== TFG protein (Tfg), Mus musculus ==

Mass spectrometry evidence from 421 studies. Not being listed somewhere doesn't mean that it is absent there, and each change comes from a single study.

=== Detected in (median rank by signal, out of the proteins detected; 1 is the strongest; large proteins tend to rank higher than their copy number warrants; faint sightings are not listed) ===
- intestine | no. 340 of 6000 (4 studies, 200 to 600)
- cultured hippocampal neurons | no. 460 of 4400 (1 study)
- jejunum | no. 550 of 5500 (2 studies, 530 to 580)
- midbrain | no. 570 of 5100 (1 study)
- neural progenitor cells | no. 650 of 6300 (1 study)
- spinal cord neural stem cells | no. 640 of 5400 (1 study)
- pancreatic epithelial cells | no. 660 of 5400 (1 study)
- kidney glomerulus | no. 900 of 8800 (1 study)
- intestinal epithelial cells | no. 840 of 7300 (1 study)
- pancreatic cancer cells | no. 830 of 7100 (1 study)
- thymus | no. 900 of 8000 (1 study)
- cortical cultures | no. 540 of 2700 (2 studies, 280 to 790)
- cerebellum | no. 730 of 4800 (6 studies, 590 to 1300)
- immortalized bone marrow-derived macrophages | no. 620 of 3200 (2 studies, 600 to 650)
- cortical cultures (Mus musculus with Human alphaherpesvirus 1) | no. 710 of 4100 (1 study)
- microglia | no. 890 of 5800 (4 studies, 560 to 1500)
- ileum | no. 920 of 6100 (1 study)
- cultured microglia | no. 1000 of 7000 (1 study)
- induced regulatory T cells | no. 750 of 3800 (1 study)
- 3T3-L1 adipocytes | no. 670 of 3000 (1 study)
- embryonic cerebral cortex | no. 980 of 6200 (2 studies, 870 to 1100)
- pancreas | no. 540 of 1800 (4 studies, 190 to 1100)
- NCU10K cells | no. 770 of 3600 (1 study)
- pluripotent stem cells | no. 1100 of 7000 (1 study)
- Pfa1 cells | no. 830 of 4100 (1 study)
- kidney tubules | no. 1000 of 6100 (2 studies, 830 to 1200)
- pancreatic islets | no. 1000 of 5700 (4 studies, 660 to 1400)
- large intestine | no. 1100 of 7300 (1 study)
- skin fibroblasts | no. 980 of 5400 (1 study)
- olfactory bulb | no. 820 of 3600 (3 studies, 770 to 1000)
- spinal cord stem cell cultures | no. 950 of 4900 (1 study)
- lacrimal gland | no. 520 of 1500 (1 study)
- cerebral cortex | no. 1100 of 6300 (7 studies, 870 to 1900)
- stomach | no. 1200 of 7700 (3 studies, 1100 to 1600)
- primary neurons | no. 1300 of 9200 (1 study)
- head | no. 1100 of 5800 (1 study)
- Hepa 1-6 cells | no. 940 of 4500 (1 study)
- gonadal white adipocytes | no. 1200 of 7600 (1 study)
- immortalized macrophages | no. 630 of 1900 (1 study)
- neocortex | no. 1000 of 5100 (1 study)
- nucleus accumbens | no. 1100 of 5400 (1 study)
- embryonic fibroblasts | no. 1200 of 6400 (13 studies, middle half 970 to 1300)
- testis | no. 1100 of 5100 (6 studies, 220 to 1600)
- cortical astrocytes | no. 1200 of 6500 (1 study)
- retina | no. 820 of 3100 (7 studies, 730 to 1200)
- C2C12 cells | no. 1200 of 6100 (2 studies, 840 to 1500)
- striatum | no. 1000 of 4900 (6 studies, 610 to 1400)
- pre-B cells | no. 830 of 3100 (1 study)
- thalamus | no. 1400 of 8800 (1 study)
- forebrain | no. 1300 of 7600 (1 study)
- kidney | no. 1200 of 5800 (13 studies, middle half 790 to 1400)
- mast cells | no. 1200 of 6600 (1 study)
- BV-2 cells | no. 1200 of 6000 (3 studies, 1100 to 1600)
- oocytes and preimplantation embryos | no. 790 of 2600 (1 study)
- distal colon | no. 1200 of 6000 (1 study)
- soleus muscle | no. 1100 of 5000 (3 studies, 1100 to 2000)
- skin | no. 1200 of 5500 (2 studies, 1000 to 1300)
- femur | no. 1300 of 6200 (1 study)
- brain endothelial cells | no. 1000 of 4300 (5 studies, 480 to 1900)
- brain | no. 1200 of 5600 (29 studies, middle half 990 to 1500)
- gonadal adipose tissue | no. 1300 of 6400 (1 study)
- proximal colon | no. 1300 of 5900 (1 study)
- prefrontal cortex | no. 1200 of 5600 (4 studies, 1000 to 1400)
- hypothalamus | no. 1300 of 6200 (4 studies, 970 to 1500)
- blood progenitor cells | no. 1500 of 8300 (1 study)
- hematopoietic progenitor cells | no. 1300 of 6600 (1 study)
- activated B cells | no. 1500 of 7800 (2 studies, 870 to 2100)
- muscle | no. 980 of 3500 (1 study)
- LM3 cells | no. 1300 of 5800 (1 study)
- forearm bone | no. 1300 of 6400 (1 study)
- astrocytes | no. 1300 of 6200 (1 study)
- lung fibroblasts | no. 1400 of 7100 (1 study)
- skeletal muscle | no. 980 of 3200 (6 studies, 890 to 1000)
- spleen | no. 1400 of 7000 (6 studies, 1100 to 2200)
- Ba/F3 cells | no. 1200 of 4900 (3 studies)
- ML-1 cells | no. 1400 of 7000 (1 study)
- splenic red pulp macrophages | no. 1400 of 6400 (1 study)
- RAW264.7 cells (Mus musculus with Streptococcus suis) | no. 920 of 2800 (1 study)
- liver | no. 1200 of 4800 (47 studies, middle half 1000 to 1700)
- pelvis | no. 1400 of 6100 (1 study)
- fibroblasts | no. 1400 of 6400 (2 studies, 1200 to 1600)
- hippocampus | no. 1100 of 4200 (23 studies, middle half 1000 to 1500)
- adipose tissue | no. 1400 of 6500 (1 study)
- lung | no. 1400 of 6000 (12 studies, middle half 1100 to 2000)
- embryo | no. 1300 of 5700 (1 study)
- iKras PDAC cells | no. 1300 of 5100 (1 study)
- marginal zone B cells | no. 1300 of 4900 (1 study)
- splenic marginal zone B cells | no. 1300 of 4900 (1 study)
- MIN6 cells | no. 1400 of 5600 (2 studies, 980 to 1700)
- liver sinusoidal endothelial cells | no. 1500 of 6500 (1 study)
- peritoneal macrophages | no. 1500 of 6800 (1 study)
- tibialis anterior muscle | no. 1000 of 3000 (1 study)
- left atrium | no. 1400 of 5500 (1 study)
- cortical neurons | no. 1500 of 6000 (5 studies, 1300 to 1800)
- morula | no. 1100 of 3300 (1 study)
- calvaria | no. 1300 of 4600 (1 study)
- subcutaneous white adipose tissue | no. 1500 of 6100 (1 study)
- aorta | no. 1300 of 4400 (3 studies, 610 to 2700)
- cortical projection neurons | no. 730 of 1400 (1 study)
- bone marrow stromal cells | no. 550 of 800 (1 study)
- peritoneal mast cells | no. 1300 of 4700 (1 study)
- right atrium | no. 1400 of 5500 (1 study)
- cortex | no. 1300 of 4200 (3 studies, 910 to 2000)
- colon | no. 1100 of 3300 (6 studies, 710 to 2400)
- rectus femoris muscle | no. 1000 of 2700 (1 study)
- MH22a cells | no. 1600 of 6300 (1 study)
- glomeruli | no. 2000 of 9700 (1 study)
- reprogrammed hepatocytes | no. 1300 of 3800 (1 study)
- retinal progenitor cells | no. 1400 of 4700 (1 study)
- B16 cells | no. 1500 of 5600 (1 study)
- bone marrow | no. 1400 of 4400 (4 studies, 380 to 1700)
- thoracic aorta | no. 1900 of 7900 (1 study)
- small intestine | no. 1500 of 5200 (1 study)
- small intestine epithelium | no. 1500 of 4900 (1 study)
- podocytes | no. 1600 of 5500 (2 studies, 1300 to 1900)
- embryonic stem cells | no. 1500 of 4900 (14 studies, middle half 1400 to 1800)
- lineage-negative bone marrow cells | no. 1400 of 4000 (1 study)
- CD4+ T cells | no. 1900 of 7100 (6 studies, 980 to 2200)
- Hoxb8 progenitor cells | no. 1500 of 4800 (1 study)
- spleen T cells | no. 1300 of 3300 (1 study)
- left ventricle | no. 1600 of 4900 (2 studies, 1400 to 1700)
- osteoclasts | no. 1300 of 3400 (1 study)
- hepatocytes | no. 1900 of 7100 (2 studies, 1400 to 2300)
- cortico-hippocampal neurons | no. 1400 of 4000 (1 study)
- lung tumor-derived cells | no. 970 of 1800 (1 study)
- TtT/GF cells | no. 1000 of 2000 (1 study)
- NSC-34 cells | no. 1800 of 6300 (1 study)
- peritoneal exudate cells | no. 1600 of 4700 (1 study)
- N9 microglia | no. 1900 of 6300 (1 study)
- mixed forebrain culture | no. 1300 of 3300 (1 study)
- AML cells | no. 1800 of 5600 (1 study)
- IMG microglial cells | no. 2100 of 7700 (2 studies, 1600 to 2500)
- gastruloids | no. 1700 of 5000 (1 study)
- right ventricle | no. 1700 of 5000 (2 studies, 1400 to 2000)
- liver endothelial cells | no. 1500 of 4100 (1 study)
- B cells | no. 1900 of 6000 (3 studies, 1600 to 2300)
- CGR8 cells | no. 1900 of 6000 (1 study)
- lens fiber cells | no. 1200 of 2300 (1 study)
- motor cortex | no. 1100 of 2100 (1 study)
- forepaw | no. 1400 of 3500 (1 study)
- heart | no. 1500 of 3900 (21 studies, middle half 1300 to 1800)
- colonic mucus | no. 960 of 1500 (1 study)
- lymph node T cells | no. 2100 of 7000 (1 study)
- reticulocytes | no. 1100 of 2000 (1 study)
- gastrocnemius muscle | no. 1700 of 4700 (2 studies, 1700 to 1800)
- bone marrow-derived macrophages (Mus musculus with Mycobacterium avium) | no. 1200 of 2100 (1 study)
- back skin | no. 1500 of 3600 (1 study)
- cytotoxic T cells | no. 2100 of 6600 (5 studies, 1100 to 2100)
- bone marrow-derived macrophages | no. 1800 of 4800 (6 studies, 1100 to 2300)
- CD8+ T cells | no. 2100 of 6600 (8 studies, middle half 1700 to 2200)
- Th2 cells | no. 2200 of 7200 (2 studies, 1600 to 2700)
- bone marrow monocytes | no. 1700 of 4100 (1 study)
- hippocampal neurons | no. 2200 of 7300 (2 studies, 590 to 3900)
- LLC cells | no. 1900 of 5500 (1 study)
- quadriceps muscle | no. 1700 of 4000 (3 studies, 1200 to 2200)
- cancer-associated fibroblasts | no. 2000 of 5500 (1 study)
- lung neutrophils | no. 1700 of 4000 (2 studies, 1500 to 1900)
- preCFU-E bone marrow progenitors | no. 1800 of 4400 (1 study)
- oocytes | no. 1100 of 1700 (3 studies, 980 to 1100)
- kidney cortex | no. 1100 of 1800 (1 study)
- sperm | no. 1800 of 4600 (2 studies, 1800 to 1900)
- back skin dermis | no. 1200 of 1900 (1 study)
- triceps brachii muscle | no. 1200 of 2000 (1 study)
- bEnd.3 cells | no. 2000 of 5600 (1 study)
- circle of Willis | no. 1800 of 4000 (1 study)
- ear dermis | no. 1200 of 2000 (1 study)
- synovial fluid | no. 1200 of 2000 (1 study)
- cerebrospinal fluid | no. 1500 of 2800 (1 study)
- T cells | no. 2000 of 5100 (2 studies, 1700 to 2300)
- alveolar type 2 cells | no. 1700 of 3700 (1 study)
- medial prefrontal cortex | no. 1400 of 2400 (1 study)
- superior mesenteric artery | no. 1400 of 2400 (1 study)
- posterior presomitic mesoderm | no. 2500 of 7400 (1 study)
- preosteoclasts | no. 2200 of 5600 (1 study)
- somites | no. 2600 of 7500 (1 study)
- Hoxb8-derived macrophages | no. 2100 of 5100 (2 studies, 1800 to 2500)
- anterior presomitic mesoderm | no. 2600 of 7500 (1 study)
- Hoxb8-derived neutrophils | no. 1900 of 3900 (1 study)
- spermatogonia | no. 2000 of 4600 (1 study)
- kidney medullary cells | no. 1900 of 4200 (1 study)
- AML12 cells | no. 1900 of 3900 (2 studies, 1600 to 2100)
- primary myoblasts | no. 2100 of 5000 (2 studies, 2100 to 2200)
- brown adipose tissue | no. 1700 of 3300 (3 studies, 1600 to 1800)
- tail tendon | no. 1500 of 2300 (1 study)
- bone marrow inflammatory monocytes | no. 2500 of 6700 (1 study)
- preMegE bone marrow progenitors | no. 2000 of 4200 (1 study)
- kidney (Mus musculus with Mouse kidney parvovirus) | no. 1400 of 2100 (1 study)
- tendon | no. 1500 of 2300 (1 study)
- spleen B cells | no. 2400 of 5900 (2 studies, 2000 to 2900)
- blood basophils | no. 1900 of 3700 (1 study)
- abscess interface (Mus musculus with Staphylococcus aureus) | no. 1500 of 2200 (1 study)
- nucleus pulposus | no. 2200 of 4300 (1 study)
- bone marrow neutrophils | no. 2100 of 3800 (2 studies, 1600 to 2500)
- heart infarct border zone | no. 1800 of 2900 (1 study)
- heart left ventricle | no. 2400 of 5100 (1 study)
- hepatoma cells | no. 3200 of 8600 (1 study)
- naive CD4+ T cells | no. 2000 of 3100 (1 study)
- dentate gyrus | no. 2500 of 4700 (1 study)
- naive CD8+ T cells | no. 2500 of 4700 (2 studies)
- cardiomyocytes | no. 2800 of 5500 (1 study)
- glomerular endothelial cells | no. 2400 of 4000 (1 study)
- glomerulus | no. 2900 of 5300 (2 studies, 2500 to 3300)
- blood myeloid cells | no. 3400 of 6000 (1 study)
- mIMCD-3 cells | no. 3000 of 4700 (1 study)

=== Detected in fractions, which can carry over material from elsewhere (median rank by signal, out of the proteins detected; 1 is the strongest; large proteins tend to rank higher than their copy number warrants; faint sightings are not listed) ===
- iKras PDAC cells, OOPS organic phase | no. 260 of 2600 (1 study)
- gonadal white adipocytes, culture medium | no. 440 of 6900 (1 study)
- hippocampus, cytosol | no. 530 of 7800 (1 study)
- liver, extracellular matrix | no. 320 of 2800 (1 study)
- small intestinal epithelial cells, cytosol | no. 520 of 4900 (1 study)
- Engelbreth-Holm-Swarm sarcoma, extracellular matrix | no. 310 of 1600 (1 study)
- cerebral cortex, cytosol | no. 690 of 8200 (1 study)
- brain microvessels, microvascular fragments | no. 840 of 9100 (1 study)
- tail tendon, soluble fraction | no. 460 of 2600 (1 study)
- embryonic fibroblasts, cytoplasm | no. 420 of 2000 (1 study)
- MIN6 cells, culture medium | no. 320 of 1100 (1 study)
- bone marrow neutrophils, neutrophil extracellular traps (Mus musculus with SFTS virus) | no. 660 of 4200 (1 study)
- cortical neuron neurites, neurites | no. 690 of 4500 (1 study)
- cortical neurons, membranes | no. 530 of 2100 (1 study)
- cortical cultures, culture medium | no. 590 of 2500 (1 study)
- intestinal organoids, mitochondria | no. 640 of 2700 (1 study)
- C2C12 cells, cytoplasm | no. 1000 of 6900 (1 study)
- cortical cultures, culture medium (Mus musculus with Human alphaherpesvirus 1) | no. 640 of 2600 (1 study)
- cancer-associated fibroblasts, culture medium | no. 740 of 3400 (1 study)
- pancreatic cancer cells, culture medium | no. 680 of 2800 (1 study)
- mesothelial cells, cytosol | no. 850 of 4200 (1 study)
- cerebral cortex, synaptosomes | no. 1200 of 8100 (1 study)
- stem cells, chromatin | no. 900 of 4300 (1 study)
- hippocampus, synaptosomes | no. 1300 of 8100 (1 study)
- embryonic fibroblasts, membranes | no. 870 of 3700 (1 study)
- frontal cortex, synaptosomes | no. 780 of 3000 (1 study)
- cortical neuron soma, soma | no. 1100 of 5800 (1 study)
- striatum, synaptosomes | no. 1300 of 7800 (1 study)
- kidney, nuclear extract | no. 1400 of 7200 (1 study)
- cerebral cortex, synaptoneurosomes | no. 1700 of 8600 (1 study)
- brain, synaptoneurosomes | no. 1300 of 4300 (1 study)
- lung, nuclear extract | no. 2200 of 7400 (1 study)

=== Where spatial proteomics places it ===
- cytoplasm | liver

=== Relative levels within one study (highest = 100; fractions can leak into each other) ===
- left atrium 100, right atrium 95, left ventricle 58, right ventricle 49
- microglia 100, cultured microglia 97, BV-2 cells 47
- liver 100, kidney 89, brain 62, heart 60, down to small intestine 30

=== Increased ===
- trametinib plus nintedanib (3 days) vs untreated — secreted proteins in concentrated culture supernatant of mouse 9091 pancreatic cancer cells — 1.6× (n=3)
- anti-CD40 (40 h) vs naive — B cells purified from lymph nodes of adult C57BL/6 mice — 1.5× (n=3)
- anti-IgM + anti-CD40 (40 h) vs naive — B cells purified from lymph nodes of adult C57BL/6 mice — 1.7× (n=3)
- anti-IgM + anti-CD40 + IL-4 (40 h) vs naive — B cells purified from lymph nodes of adult C57BL/6 mice — 1.5× (n=3)
- 48 h vs 0 h — mouse embryonic stem cell-derived gastruloids — 1.6× (n=3)
- 120 h vs 0 h — mouse embryonic stem cell-derived gastruloids — 1.6× (n=3)
- LPS (24 h) vs untreated, in wild type cells — immortalized adult-derived mouse microglial (IMG) cells — 1.6× (n=3)
- hepatocyte Tsc1 knockout with RagA GTP vs wild type — livers of adult female mice after 24 h fasting — 1.3× (n=4)
- poly(I:C) (10 µg/ml, 24 h) vs untrained — macrophages differentiated in culture from mouse Hoxb8 progenitors with M-CSF — 1.5× (n=4)
- day 21 vs day 7 of osteogenic differentiation — matrix vesicles isolated from extracellular matrix of MC3T3-E1 mouse osteoblast cultures — 2.2× (n=3)
- Maea conditional knockout vs wild type — sorted blood reticulocytes of mice — 1.5× (n=3)
- Ube2h conditional knockout vs wild type — sorted blood reticulocytes of mice — 1.7× (n=3)
- Ube2h conditional knockout (Vav1-Cre) vs wild type — sorted blood reticulocytes of mice — 1.8× (n=3)
- Maea conditional knockout (Vav1-Cre) vs wild type — sorted blood reticulocytes of mice — 2× (n=2)
- smooth muscle-specific LRP1 knockout vs wild type — superior mesenteric artery of 14-week-old mice — 2× (n=4)

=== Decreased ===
- Myc knockout vs control — splenic follicular B cells from mice, sorted and activated in culture with anti-IgM and IL-4 for 24 h — 1.6× (n=3)
- CYLD-deficient vs wild-type, day 3 of reprogramming — mouse embryonic fibroblasts and early iPSC colonies during reprogramming with Yamanaka factors — 1.6× (n=3)
- CYLD-deficient vs wild-type, day 4 of reprogramming — mouse embryonic fibroblasts and early iPSC colonies during reprogramming with Yamanaka factors — 1.6× (n=3)
- day 3 vs day 0 of reprogramming, wild-type — mouse embryonic fibroblasts and early iPSC colonies during reprogramming with Yamanaka factors — 1.7× (n=3)
- Dmxl1 and Dmxl2 double knockout vs control sgRNA — conditioned Opti-MEM medium (secretome) of doxycycline-induced Cas9 mouse embryonic fibroblasts — 2× (n=5)
- hypoxia (10% O2) 48 h vs normoxia — mouse HL-1 cardiomyocyte cells — 2.4× (n=3)
- E15.5 vs E14 — neocortex lysate of CD-1 mice — 1.7× (n=3)
- postnatal day 15 vs day 10 — oocytes isolated from mouse ovaries — 2.2× (n=6)

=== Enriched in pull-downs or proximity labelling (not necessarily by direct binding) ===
- Tim-3-OST pull-down vs wild-type control pull-down, pervanadate for 300 s — Strep-Tactin pull-downs from expanded primary CD4+ T cells of mice — quantified only in Tim-3 300 s (n=3)
- Aldh1l1-TurboID astrocyte pull-down vs no-TurboID control pull-down — streptavidin pull-downs from cortex of adult mice — 3× (n=5)
- Camk2a-TurboID neuron pull-down vs no-TurboID control pull-down — streptavidin pull-downs from cortex of adult mice — 5.5× (n=3)
- anti-ARID1A pull-down vs IgG control pull-down — immunoprecipitates from mouse embryonic stem cells — 20× (n=2)
- anti-ARID1A pull-down vs rabbit IgG control — anti-ARID1A pull-downs from mouse embryonic stem cells vs anti-rabbit IgG pull-downs from mouse embryonic stem cells — 39× (n=3)
- PSD-targeted TurboID vs no TurboID — streptavidin pull-downs from somatosensory cortex of Sim1-Cre mice (layer 5 PT neurons) — quantified only in Sim1 PSD (n=2)
- VCAM1 co-IP vs control IgG co-IP — anti-VCAM1 and control IgG co-immunoprecipitations from hippocampal synaptosomes of mice — 2.2× (n=4)

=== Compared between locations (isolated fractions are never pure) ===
- isolated brain endothelial cells vs full brain tissue — Mus musculus — 1.9× lower (n=4)
- kidney vs brain — Mus musculus — 1.6× lower (n=2)
- kidney vs liver, ZT4 — Mus musculus nuclear extract — 4.7× higher (n=3)
- kidney vs liver, ZT7 — Mus musculus nuclear extract — 3× higher (n=3)
- left atrium vs left ventricle — heart tissue of mice — 1.6× higher (n=3)
- lung vs liver, ZT7 — Mus musculus nuclear extract — 2.5× higher (n=3)
- podocytes vs endothelial cells — Mus musculus — 1.6× higher (n=5)
- right atrium vs right ventricle — heart tissue of mice — 1.9× higher (n=3)

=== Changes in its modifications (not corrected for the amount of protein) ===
- S154 phosphorylation (Q9Z1A1): pilocarpine-induced status epilepticus vs mock treatment, both 4 h after, diazepam given to both — hippocampus of adult male C57BL/6N mice — 1.4× higher (n=4)
- S194 phosphorylation (Q9Z1A1): chronic insulin vs untreated, both insulin-stimulated — mouse 3T3-L1 adipocytes differentiated in culture — 2.9× higher (n=4)
- S194 phosphorylation (Q9Z1A1): chronic insulin vs untreated, both unstimulated — mouse 3T3-L1 adipocytes differentiated in culture — 3.8× higher (n=4)
- S194 phosphorylation (Q9Z1A1): 72 h of epiblast-like cell induction vs untreated — mouse embryonic stem cells (E14TG2a) differentiated towards epiblast-like cells — 4.3× lower (n=4)
- S198 phosphorylation (Q9Z1A1): chronic insulin vs untreated, both insulin-stimulated — mouse 3T3-L1 adipocytes differentiated in culture — 2.8× higher (n=4)
- S198 phosphorylation (Q9Z1A1): dexamethasone vs untreated, both insulin-stimulated — mouse 3T3-L1 adipocytes differentiated in culture — 2× lower (n=4)
- S198 phosphorylation (Q9Z1A1): dexamethasone vs untreated, both unstimulated — mouse 3T3-L1 adipocytes differentiated in culture — 2.2× lower (n=4)
- S198 phosphorylation (Q9Z1A1): 72 h of epiblast-like cell induction vs untreated — mouse embryonic stem cells (E14TG2a) differentiated towards epiblast-like cells — 4.6× lower (n=4)
- S198 phosphorylation (Q9Z1A1): pilocarpine-induced status epilepticus vs mock treatment, both 4 h after, diazepam given to both — hippocampus of adult male C57BL/6N mice — 1.4× higher (n=4)